== TOC34, Translocase of chloroplast 34, chloroplastic in Arabidopsis thaliana [Q38906] ==

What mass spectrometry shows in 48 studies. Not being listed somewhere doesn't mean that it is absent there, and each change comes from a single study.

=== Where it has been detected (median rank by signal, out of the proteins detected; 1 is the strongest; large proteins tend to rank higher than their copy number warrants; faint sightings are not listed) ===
root | no. 1300 of 6600 (5 studies, 760 to 2900)
seed | no. 1400 of 7800 (1 study)
cell suspension culture | no. 1300 of 4800 (1 study)
shoot | no. 1500 of 4400 (5 studies, 720 to 2500)
mature pollen | no. 1500 of 3700 (1 study)
whole plant | no. 1700 of 4600 (5 studies, 1300 to 2500)
cultured cells | no. 1600 of 3500 (3 studies, 1100 to 2300)
embryo | no. 1200 of 1900 (1 study)
leaf epidermis (Arabidopsis thaliana with Fusarium graminearum) | no. 1600 of 3600 (1 study)
seedling | no. 1800 of 4200 (12 studies, middle half 1500 to 2200)
seedling (Arabidopsis thaliana with Actinacidiphila bryophytorum) | no. 1400 of 2400 (1 study)
rosette | no. 2000 of 4600 (2 studies, 1900 to 2100)
dry seed | no. 1600 of 2800 (1 study)
leaf | no. 1800 of 3200 (6 studies, 1400 to 2400)
leaf epidermis | no. 2400 of 3700 (1 study)

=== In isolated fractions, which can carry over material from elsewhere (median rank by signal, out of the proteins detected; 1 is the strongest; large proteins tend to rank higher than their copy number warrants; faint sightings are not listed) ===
root, plasma membrane | no. 490 of 4800 (1 study)
inflorescence, nuclei-enriched extract | no. 410 of 3200 (1 study)
chloroplasts | no. 660 of 3700 (1 study)
seed, polysomes | no. 860 of 5300 (1 study)
cultured cells, clathrin-coated vesicles | no. 970 of 3400 (1 study)
seed, monosomes | no. 1800 of 6300 (1 study)

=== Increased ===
72 h white light vs 0 h (etiolated) — whole seedlings of Arabidopsis thaliana Col-0 grown 3 days in the dark — 2.5x (n=3)
96 h white light vs 0 h (etiolated) — whole seedlings of Arabidopsis thaliana Col-0 grown 3 days in the dark — 3.4x (n=3)

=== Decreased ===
carbon starvation vs control with carbon — Arabidopsis thaliana Col-0 plants — 3.6x (n=4)
nitrogen starvation vs control with nitrogen — Arabidopsis thaliana Col-0 plants — 4.3x (n=4)
carbon starvation vs control with carbon, in atg5 knockout — Arabidopsis thaliana plants — 4.7x (n=4)
nitrogen starvation vs control with nitrogen, in atg5 knockout — Arabidopsis thaliana plants — 2.3x (n=4); this study has 2 more such comparisons

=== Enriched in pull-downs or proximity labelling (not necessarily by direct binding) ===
Tic22-TurboID vs no TurboID, Col-0, high light — streptavidin pull-downs of biotinylated proteins from leaves of Arabidopsis thaliana plants — 12x (n=3)
AtGRP7 RNA bait pull-down vs empty beads — AtGRP7 RNA-bait pull-downs from nuclear protein extract of Arabidopsis thaliana seedlings vs empty-bead pull-downs from nuclear protein extract of Arabidopsis thaliana seedlings — 3.7x (n=4)
TurboID-ROP6 pull-down vs TurboID-YFP alone, both IAA-treated — streptavidin pull-downs from 7-day-old Arabidopsis thaliana seedlings expressing TurboID-Venus-ROP6 vs streptavidin pull-downs from 7-day-old Arabidopsis thaliana seedlings expressing TurboID-YFP — 3x (n=3)
pri-miR159a stem-loop RNA pull-down vs empty beads — streptavidin bead pull-downs of nucleoplasmic extracts from aerial parts of 14-day-old Arabidopsis thaliana Col-0 plants — 5.4x (n=4)